# Rab23 – Ras-related protein Rab-23, Rattus norvegicus

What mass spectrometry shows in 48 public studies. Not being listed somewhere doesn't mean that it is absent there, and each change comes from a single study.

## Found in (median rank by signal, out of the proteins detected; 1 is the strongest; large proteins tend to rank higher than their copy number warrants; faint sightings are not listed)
- trigeminal ganglion  rank 930 of 4800 (1 study)
- bone marrow mesenchymal stromal cells  rank 1200 of 7300 (1 study)
- atrial cardiomyocytes  rank 970 of 4400 (1 study)
- cerebral cortex  rank 1000 of 3900 (1 study)
- kidney tubules  rank 1500 of 5900 (1 study)
- cerebellum molecular layer  rank 1500 of 5100 (1 study)
- cerebellar white matter  rank 1600 of 4900 (1 study)
- kidney  rank 2000 of 7300 (3 studies, 1300 to 2200)
- urine  rank 1200 of 1900 (1 study)
- medial prefrontal cortex  rank 1800 of 4500 (1 study)
- lung  rank 2400 of 7600 (2 studies, 1800 to 3000)
- oligodendrocyte precursor cells  rank 1700 of 3400 (1 study)
- RCS cells  rank 1700 of 3400 (1 study)
- glomerulus  rank 2300 of 6200 (1 study)
- medial amygdala  rank 2000 of 4500 (1 study)
- heart primordium  rank 2600 of 7200 (1 study)
- hippocampus  rank 2200 of 4800 (7 studies, 1900 to 2800)
- cortical neurons  rank 2200 of 4700 (1 study)
- Sertoli cells  rank 2300 of 4400 (1 study)
- cultured neuronal cells  rank 2800 of 6300 (1 study)
- brain  rank 2200 of 3900 (3 studies, 1900 to 3700)
- frontal cortex  rank 2700 of 5800 (2 studies, 2500 to 2900)
- nucleus accumbens  rank 2800 of 5900 (2 studies, 2700 to 2800)
- cardiac fibroblasts  rank 1900 of 2800 (1 study)
- INS-1E cells  rank 3100 of 6300 (2 studies, 1700 to 4400)
- astrocytes  rank 2400 of 3700 (1 study)
- PC12 cells  rank 2500 of 3600 (1 study)
- neurointermediate lobe of pituitary  rank 3600 of 7400 (2 studies, 3000 to 4100)
- spinal cord  rank 3400 of 6700 (2 studies, 2000 to 4800)
- R28 cells  rank 2800 of 4200 (1 study)
- primitive heart tube  rank 3600 of 7100 (1 study)
- INS-1 cells  rank 3200 of 5000 (1 study)
- NR8383 cells  rank 3500 of 6000 (1 study)
- spermatocytes  rank 3000 of 4300 (1 study)
- cardiomyocytes  rank 3800 of 5500 (1 study)
- heart  rank 4200 of 6500 (2 studies, 3900 to 4500)
- right atrium  rank 4000 of 5700 (1 study)

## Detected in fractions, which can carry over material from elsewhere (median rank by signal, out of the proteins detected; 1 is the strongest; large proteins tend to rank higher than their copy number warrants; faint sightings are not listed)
- L6 myoblasts, membranes  rank 670 of 6200 (1 study)
- hippocampus, synaptoneurosomes  rank 1100 of 3800 (1 study)

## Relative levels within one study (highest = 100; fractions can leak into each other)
- kidney 100, lung 58, testis 25
- fractions of INS-1E cells: membranes 100, whole 60, nucleus 38, cytoplasm 15

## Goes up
- Tbx18 transduction vs GFP transduction [neonatal rat ventricular myocytes in culture]: 2× (n=5)

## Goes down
- 1 day of differentiation vs undifferentiated myoblasts [membrane-enriched fraction of rat L6 myoblast cell line differentiated into myotubes]: 1.4× (n=3)
- 3 days of differentiation vs undifferentiated myoblasts [membrane-enriched fraction of rat L6 myoblast cell line differentiated into myotubes]: 2.1× (n=3)
- 7-day myotubes vs undifferentiated myoblasts [membrane-enriched fraction of rat L6 myoblast cell line differentiated into myotubes]: 3.1× (n=3)

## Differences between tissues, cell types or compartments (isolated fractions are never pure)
- cardiac fibroblasts vs cardiomyocytes [Rattus norvegicus]: 1.8× higher (n=3)
- cytoplasm vs total lysate [Rattus norvegicus INS-1E cells]: 5.1× lower (n=3)
- nucleus vs total lysate [Rattus norvegicus INS-1E cells]: 1.7× lower (n=3)
- lung vs kidney [Rattus norvegicus]: 1.9× lower (n=4)
- testis vs kidney [Rattus norvegicus]: 3.9× lower (n=4)